**CD630_25090, Glycoside hydrolase, family 4 in Clostridioides difficile**

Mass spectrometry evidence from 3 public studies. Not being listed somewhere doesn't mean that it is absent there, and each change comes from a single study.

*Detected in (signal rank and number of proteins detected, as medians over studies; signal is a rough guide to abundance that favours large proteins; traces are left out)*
cultured cells (Clostridioides difficile with Agathobacter rectalis) [rank 420 of 1700 (1 study)]
cultured cells [rank 440 of 1700 (2 studies, 340 to 540)]

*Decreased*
spores vs vegetative cells [spores of Clostridioides difficile 630 vs vegetative cells of Clostridioides difficile 630 grown in culture]: 11x (n=3)